**H1-4 (Histone H1.4) in Homo sapiens (entries 1 to 284 of 1139)**

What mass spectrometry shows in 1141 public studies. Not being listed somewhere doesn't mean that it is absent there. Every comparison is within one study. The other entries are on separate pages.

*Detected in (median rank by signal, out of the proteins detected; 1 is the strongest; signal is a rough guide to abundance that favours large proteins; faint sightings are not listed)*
- NCI-H660 cells: no. 1 of 9500 (1 study)
- metastatic pancreatic ductal adenocarcinoma tumor: no. 3 of 7000 (1 study)
- KM12C cells: no. 4 of 6800 (1 study)
- KM12SM cells: no. 4 of 6700 (1 study)
- KCNR cells: no. 6 of 8700 (1 study)
- AML cells: no. 6 of 5400 (2 studies, 4 to 7)
- naive B cells: no. 4 of 1800 (1 study)
- lymphoma cell lines: no. 9 of 9100 (1 study)
- leukemic stem/progenitor cells: no. 9 of 7800 (1 study)
- Huh7 xenograft tumor (Homo sapiens with Mus musculus): no. 7 of 4400 (1 study)
- TIG-3 cells: no. 9 of 6700 (1 study)
- SEM cells: no. 10 of 8100 (1 study)
- bone marrow plasma cells: no. 7 of 3900 (1 study)
- PEO1 cells: no. 10 of 6300 (1 study)
- DAOY cells: no. 11 of 7000 (1 study)
- pheochromocytoma cells: no. 8 of 3600 (1 study)
- peripheral blood mononuclear cells: no. 10 of 6100 (4 studies, 2 to 490)
- brainstem organoids: no. 8 of 3000 (1 study)
- SW620 cells: no. 12 of 6700 (4 studies, 3 to 1200)
- gastric tumor tissue immune cells: no. 6 of 1600 (1 study)
- iPSC-derived retinal pigment epithelium: no. 13 of 7600 (1 study)
- MAST109 cells: no. 15 of 8700 (1 study)
- pancreatic islets: no. 10 of 4100 (4 studies, 4 to 13)
- mobilized peripheral blood CD34+ cells: no. 15 of 8300 (1 study)
- SupT1 cells: no. 8 of 2300 (1 study)
- ascending colon: no. 8 of 2300 (1 study)
- LN-18 cells: no. 8 of 2300 (1 study)
- kidney tubules: no. 12 of 5000 (1 study)
- MD55A3 cells: no. 15 of 7700 (1 study)
- colorectal adenoma: no. 12 of 5200 (2 studies, 12 to 13)
- stem cell-derived islets: no. 12 of 4700 (1 study)
- colon cancer cells: no. 14 of 6100 (1 study)
- VL-17A cells: no. 14 of 6100 (1 study)
- T cells: no. 12 of 4400 (5 studies, 4 to 52)
- colon organoids: no. 16 of 7500 (1 study)
- cardiac organoids: no. 11 of 3400 (1 study)
- Ishikawa cells: no. 14 of 5400 (2 studies, 13 to 16)
- OV231 cells: no. 17 of 7200 (1 study)
- PSN1 cells: no. 19 of 8900 (1 study)
- melanoma tumor: no. 11 of 2700 (1 study)
- skin tumor: no. 5 of 530 (1 study)
- brain organoids (Homo sapiens with Oropouche virus): no. 16 of 5200 (1 study)
- differentiated SH-SY5Y cells: no. 9 of 1300 (1 study)
- CuFi-5 cells: no. 15 of 3700 (1 study)
- esophagus: no. 19 of 5800 (3 studies, 14 to 880)
- diffuse intrinsic pontine glioma cells: no. 13 of 2600 (1 study)
- trophectoderm-like cells: no. 24 of 8600 (1 study)
- OMM2.5 cells: no. 15 of 3400 (1 study)
- H441 cells: no. 23 of 7600 (3 studies, 6 to 99)
- transplanted colon organoids: no. 19 of 4700 (1 study)
- iPSC-derived midbrain progenitor cells: no. 23 of 6700 (1 study)
- HEK293T cells (Homo sapiens with Human immunodeficiency virus 1): no. 8 of 800 (1 study)
- lateral ganglionic eminence: no. 8 of 770 (1 study)
- SK-MEL-28 cells: no. 17 of 3100 (1 study)
- lung airway cells: no. 12 of 1500 (1 study)
- HEK293T cells (Homo sapiens with Human immunodeficiency virus 2): no. 9 of 820 (1 study)
- spleen: no. 18 of 3200 (1 study)
- proximal colon: no. 13 of 1600 (1 study)
- CD8+ CAR-T cells: no. 27 of 6400 (1 study)
- olfactory mucosa: no. 20 of 3300 (1 study)
- CD4+ T cells: no. 18 of 2700 (5 studies, 4 to 61)
- microglia: no. 30 of 7200 (1 study)
- exocrine pancreas: no. 27 of 5800 (2 studies, 23 to 31)
- BEAS-2B cells: no. 18 of 2500 (1 study)
- teratoma: no. 21 of 3400 (1 study)
- medial ganglionic eminence: no. 10 of 760 (1 study)
- HSC-6 cells: no. 21 of 3200 (1 study)
- SW1463 cells: no. 35 of 8600 (1 study)
- colon goblet cells: no. 32 of 6800 (1 study)
- KM12 cells: no. 26 of 4300 (1 study)
- distal colon: no. 16 of 1600 (1 study)
- H1299 cells: no. 36 of 7500 (2 studies, 18 to 53)
- EGI-1 cells: no. 32 of 5800 (1 study)
- SW480 cells: no. 34 of 6700 (6 studies, 5 to 440)
- MDA-MB-435 cells: no. 19 of 2000 (1 study)
- gingival crevicular fluid (Homo sapiens with microbial community): no. 21 of 2500 (1 study)
- SK-N-BE(2)-C cells: no. 30 of 4700 (1 study)
- MCF10A cells: no. 33 of 5600 (9 studies, middle half 17 to 330)
- hematopoietic stem cells: no. 26 of 3500 (1 study)
- thyroid gland: no. 28 of 4000 (3 studies, 22 to 44)
- intrahepatic cholangiocarcinoma cell lines: no. 24 of 2700 (1 study)
- duodenum: no. 16 of 1200 (1 study)
- ovarian tumor: no. 40 of 7300 (3 studies, 30 to 96)
- terminal ileum: no. 19 of 1500 (1 study)
- melanoma: no. 38 of 6100 (2 studies, 36 to 40)
- HMy2.C1R cells: no. 43 of 7700 (1 study)
- ovarian carcinoma: no. 33 of 4400 (1 study)
- placenta: no. 25 of 2500 (1 study)
- colon: no. 30 of 3500 (10 studies, middle half 8 to 96)
- ovary: no. 30 of 3600 (2 studies, 22 to 39)
- tumor: no. 41 of 6200 (1 study)
- LNCaP cells: no. 38 of 5100 (6 studies, 6 to 2400)
- pancreatic neuroendocrine neoplasm: no. 44 of 7000 (1 study)
- placental villi: no. 30 of 3200 (1 study)
- Purkinje cells: no. 31 of 3400 (1 study)
- aortic smooth muscle cells: no. 39 of 5300 (1 study)
- SCC-25 cells: no. 31 of 3300 (1 study)
- 3D bone model: no. 32 of 3300 (1 study)
- T-REx-293 cells: no. 40 of 5200 (1 study)
- imBMEP-A cells: no. 34 of 3500 (1 study)
- thoracic aorta: no. 49 of 6800 (1 study)
- BeWo b30 cells: no. 38 of 4000 (1 study)
- anterior lens capsule: no. 45 of 5500 (1 study)
- monocytes: no. 34 of 3100 (2 studies, 6 to 62)
- neurons: no. 52 of 5800 (1 study)
- iPSC-derived astrocytes: no. 57 of 6800 (3 studies, 19 to 2300)
- iPSC-derived astrocytes (Homo sapiens with JC polyomavirus): no. 61 of 7600 (1 study)
- exocrine pancreas parenchyma: no. 54 of 5900 (1 study)
- peripheral blood leukocytes: no. 45 of 4100 (1 study)
- iPSC-derived neurons: no. 58 of 6600 (5 studies, 34 to 530)
- intracellular in epithelial cells (Pseudomonas aeruginosa with Homo sapiens): no. 47 of 4200 (1 study)
- Hs 578T cells: no. 55 of 5800 (1 study)
- striatum: no. 21 of 840 (1 study)
- glioblastoma tumor: no. 41 of 3100 (1 study)
- honeycomb cyst airway: no. 44 of 3500 (1 study)
- double-positive cells: no. 58 of 5800 (1 study)
- LP-1 cells: no. 70 of 8100 (1 study)
- Mast97 cells: no. 73 of 8700 (1 study)
- cardiac microtissue: no. 45 of 3300 (1 study)
- BE(2)-C cells: no. 58 of 5400 (2 studies, 48 to 68)
- CD8+ T cells: no. 36 of 2100 (5 studies, 2 to 210)
- HEK293T cells: no. 60 of 5700 (33 studies, middle half 19 to 360)
- AGS cells: no. 58 of 5300 (3 studies, 46 to 580)
- kidney cortex: no. 48 of 3600 (2 studies, 7 to 89)
- LX-2 cells: no. 70 of 7300 (2 studies, 39 to 100)
- articular cartilage: no. 51 of 3800 (2 studies, 13 to 89)
- MKN cells: no. 40 of 2200 (1 study)
- SiHa cells (Homo sapiens with Human papillomavirus type 16): no. 54 of 3900 (1 study)
- adrenal gland: no. 69 of 6300 (3 studies, 26 to 1400)
- bone marrow: no. 54 of 3800 (2 studies, 6 to 100)
- meninges: no. 43 of 2400 (1 study)
- A549 cells (Homo sapiens with Influenza A virus): no. 74 of 7100 (2 studies, 53 to 94)
- DLD-1 cells: no. 55 of 3800 (7 studies, 17 to 2000)
- epithelium overlying fibroblastic foci: no. 45 of 2500 (1 study)
- cortical plate: no. 46 of 2600 (1 study)
- small airway: no. 47 of 2600 (1 study)
- OPM-2 cells: no. 83 of 8100 (1 study)
- meningioma: no. 43 of 2100 (1 study)
- iPSC-derived cardioids: no. 64 of 4600 (1 study)
- WaGa cells (Homo sapiens with Merkel cell polyomavirus): no. 62 of 4000 (1 study)
- testis: no. 76 of 5700 (1 study)
- MCF7-TR cells: no. 36 of 1300 (1 study)
- colon submucosa/wall: no. 56 of 3000 (1 study)
- placental villi (Homo sapiens with Zika virus): no. 59 of 3200 (1 study)
- NBL-S cells: no. 65 of 3900 (1 study)
- dorsal subventricular zone: no. 29 of 770 (1 study)
- intestine: no. 53 of 2600 (1 study)
- OVCAR-8 cells: no. 68 of 4100 (2 studies, 45 to 90)
- HFE cells: no. 43 of 1700 (1 study)
- iPSC-derived microglia: no. 87 of 6700 (2 studies, 53 to 120)
- RCC4 cells: no. 85 of 6300 (1 study)
- skeletal muscle interstitial fluid: no. 21 of 380 (1 study)
- nasal mucosa: no. 68 of 4000 (1 study)
- pancreatic stroma: no. 79 of 5300 (1 study)
- breast tumor: no. 70 of 4100 (5 studies, 15 to 870)
- fibroblastic foci: no. 57 of 2700 (1 study)
- NCI-H1650 cells: no. 64 of 3300 (1 study)
- gastric cancer cell lines: no. 98 of 7500 (1 study)
- KM12L4a cells: no. 86 of 5600 (1 study)
- breast: no. 68 of 3500 (4 studies, 47 to 120)
- alveoli: no. 43 of 1400 (1 study)
- articular chondrocytes: no. 98 of 7200 (1 study)
- SK-BR-3 cells: no. 87 of 5700 (2 studies, 4 to 170)
- cerebellar cortex: no. 33 of 790 (1 study)
- middle temporal gyrus: no. 67 of 3200 (1 study)
- OV81.2 cells: no. 100 of 7200 (1 study)
- CD34+ hematopoietic stem/progenitor cells: no. 99 of 7000 (1 study)
- B cells: no. 79 of 4400 (2 studies, 4 to 150)
- Ramos cells: no. 78 of 4300 (4 studies, 8 to 4000)
- THP-1 macrophages: no. 90 of 5500 (7 studies, 4 to 4400)
- SH-SY5Y cells: no. 100 of 7100 (13 studies, middle half 50 to 460)
- pancreas: no. 74 of 3600 (6 studies, 14 to 140)
- Huh7 cells (Homo sapiens with Dengue virus): no. 53 of 1800 (1 study)
- tonsil: no. 74 of 3600 (2 studies, 31 to 120)
- thyroid: no. 55 of 1900 (3 studies, 24 to 83)
- OVCAR-3 cells: no. 110 of 7300 (3 studies, 15 to 140)
- cerebellar white matter: no. 38 of 890 (1 study)
- liver sinusoidal endothelial cells: no. 110 of 6800 (1 study)
- myotubes: no. 89 of 4800 (1 study)
- gastric tumor stroma: no. 51 of 1500 (1 study)
- myocardium: no. 70 of 2800 (1 study)
- blood neutrophils: no. 78 of 3500 (8 studies, middle half 14 to 200)
- ventricular zone: no. 67 of 2600 (1 study)
- air-liquid interface bronchial epithelial cultures (Homo sapiens with Rhinovirus C): no. 60 of 1900 (1 study)
- A2780 cells: no. 120 of 7600 (2 studies, 72 to 170)
- colon mucosa: no. 79 of 3300 (3 studies, 15 to 180)
- HK-2 cells: no. 94 of 4600 (2 studies, 4 to 180)
- monocyte-derived macrophages: no. 99 of 5000 (6 studies, 24 to 1100)
- sensorimotor cortex: no. 80 of 3200 (1 study)
- Panc-1 cells: no. 110 of 6200 (6 studies, 27 to 300)
- tear fluid and conjunctival cells: no. 47 of 1100 (1 study)
- keratinocytes: no. 92 of 4200 (3 studies, 47 to 1100)
- NUGC cells: no. 68 of 2200 (1 study)
- peritoneum: no. 26 of 320 (1 study)
- luminal progenitor cells: no. 110 of 5800 (1 study)
- WPMY-1 cells: no. 83 of 3100 (1 study)
- MKL-1 cells (Homo sapiens with Merkel cell polyomavirus): no. 95 of 3900 (1 study)
- MDA-MB-231-LM2 cells: no. 110 of 5600 (1 study)
- A549 cells (Homo sapiens with Simian adenovirus Y25 with Severe acute respiratory syndrome coronavirus 2): no. 120 of 6400 (1 study)
- MDA-MB-231 cells: no. 110 of 5300 (24 studies, middle half 39 to 650)
- monocyte-derived dendritic cells: no. 72 of 2100 (1 study)
- HEK293 cells: no. 120 of 5500 (37 studies, middle half 29 to 1100)
- stratum corneum: no. 95 of 3500 (1 study)
- A375 cells: no. 130 of 6100 (9 studies, middle half 60 to 340)
- Huh7 cells (Homo sapiens with Zika virus): no. 69 of 1800 (1 study)
- KGN cells: no. 100 of 4100 (3 studies, 18 to 890)
- cytotrophoblast progenitor cells: no. 90 of 2900 (1 study)
- HLE-B3 cells: no. 120 of 4600 (1 study)
- T-ALL cells: no. 120 of 4800 (2 studies, 93 to 140)
- midbrain organoids: no. 140 of 6300 (1 study)
- pancreatic ductal adenocarcinoma xenograft (Homo sapiens with Mus musculus): no. 94 of 2800 (1 study)
- HUVEC-CS cells: no. 140 of 5900 (1 study)
- aortic endothelial cells: no. 110 of 3700 (1 study)
- lung adenocarcinoma cells: no. 160 of 7100 (2 studies, 14 to 300)
- primary hepatocytes: no. 140 of 5400 (2 studies, 68 to 210)
- 451Lu cells: no. 120 of 4000 (1 study)
- WM-266-4 cells: no. 93 of 2500 (1 study)
- subplate: no. 54 of 830 (1 study)
- NCI-H1568 cells: no. 160 of 7200 (1 study)
- subcutaneous adipose tissue: no. 120 of 3900 (3 studies, 79 to 280)
- neural progenitor cells: no. 150 of 6500 (2 studies, 64 to 240)
- lymph node: no. 87 of 2000 (1 study)
- prostate: no. 130 of 4700 (2 studies, 11 to 250)
- ABC-1 cells: no. 110 of 3300 (1 study)
- dermal lymphatic endothelial cells: no. 140 of 4600 (1 study)
- T24 cells: no. 150 of 6100 (2 studies, 49 to 260)
- ARPE-19 cells: no. 180 of 8300 (1 study)
- appendix: no. 90 of 2000 (1 study)
- medulla-derived Silk-Ovarioids: no. 49 of 580 (1 study)
- seminal vesicle: no. 88 of 1800 (1 study)
- BPH1 cells: no. 82 of 1600 (1 study)
- Huh7 cells: no. 170 of 6900 (9 studies, middle half 31 to 1300)
- colorectal tumor: no. 150 of 5100 (4 studies, 21 to 2200)
- Capan-2 cells: no. 130 of 3600 (2 studies, 95 to 160)
- SUM159PT cells: no. 160 of 5600 (5 studies, 22 to 3100)
- hepatocytes: no. 140 of 4500 (5 studies, 95 to 3200)
- cortex-derived Silk-Ovarioids: no. 52 of 580 (1 study)
- paraganglioma: no. 130 of 3500 (1 study)
- stem cell-derived cerebral organoids: no. 170 of 5600 (1 study)
- liver: no. 160 of 4800 (16 studies, middle half 84 to 380)
- AML blasts: no. 170 of 5000 (1 study)
- MV4-11 cells: no. 190 of 6300 (6 studies, 12 to 1800)
- H226 cells: no. 130 of 3100 (1 study)
- pancreatic tumor: no. 220 of 8200 (2 studies, 22 to 420)
- endometrium: no. 160 of 4000 (1 study)
- Jurkat cells: no. 200 of 6500 (12 studies, middle half 36 to 1200)
- iPSC-derived macrophages: no. 210 of 7200 (2 studies, 33 to 390)
- liver microtissues: no. 90 of 1300 (1 study)
- substantia nigra: no. 170 of 4800 (3 studies, 130 to 450)
- testicular peritubular cells: no. 85 of 1200 (1 study)
- BT-474 cells: no. 190 of 5800 (4 studies, 98 to 1400)
- THP-1 cells: no. 200 of 5900 (8 studies, middle half 120 to 530)
- WI-38 cells: no. 130 of 2500 (1 study)
- cerebral organoids: no. 210 of 6800 (5 studies, 9 to 600)
- glomeruli: no. 73 of 790 (5 studies, 26 to 660)
- HaCaT cells: no. 160 of 3900 (7 studies, 31 to 2900)
- adipose tissue mast cells: no. 140 of 3000 (1 study)
- T47D cells: no. 190 of 5200 (6 studies, 37 to 1900)
- iPS cells: no. 160 of 3400 (3 studies, 8 to 440)
- anus: no. 140 of 2600 (1 study)
- low-density neutrophils: no. 160 of 3200 (1 study)
- LNCaP-abl cells: no. 120 of 1900 (1 study)
- differentiated neural progenitor cells: no. 220 of 5900 (1 study)
- HCT116 cells: no. 220 of 5900 (18 studies, middle half 45 to 1100)
- UPMD2 cells: no. 160 of 3200 (1 study)
- iPSC-derived neural cells: no. 260 of 8300 (1 study)
- MDA-MB-468 cells: no. 200 of 4800 (4 studies, 68 to 2000)
- prefrontal cortex: no. 270 of 8500 (1 study)
- neutrophils: no. 160 of 3100 (4 studies, 57 to 900)
- SNU-C5 cells (Homo sapiens with Escherichia coli): no. 280 of 9100 (1 study)
- Huh7 cells (Homo sapiens with Poliovirus): no. 120 of 1800 (1 study)
- Flp-In T-REx 293 cells: no. 270 of 8300 (1 study)
- GSC456 glioblastoma stem cells: no. 250 of 7000 (1 study)
- spinal cord: no. 85 of 820 (1 study)
- conventional CD4+ T cells: no. 160 of 3000 (1 study)
- NT2 cells: no. 240 of 6100 (2 studies, 20 to 450)
- HPNE cells: no. 210 of 4900 (1 study)
- lung tumor: no. 210 of 4700 (5 studies, 10 to 850)
- TEX cells: no. 250 of 6800 (1 study)
- MCF7 cells: no. 220 of 5000 (23 studies, middle half 72 to 780)
- HT-29 cells: no. 260 of 7100 (4 studies, 31 to 2900)
- SNU-C5 cells: no. 280 of 8000 (1 study)
- sural nerve: no. 96 of 920 (1 study)
- MIA PaCa-2 cells: no. 240 of 5600 (8 studies, middle half 55 to 390)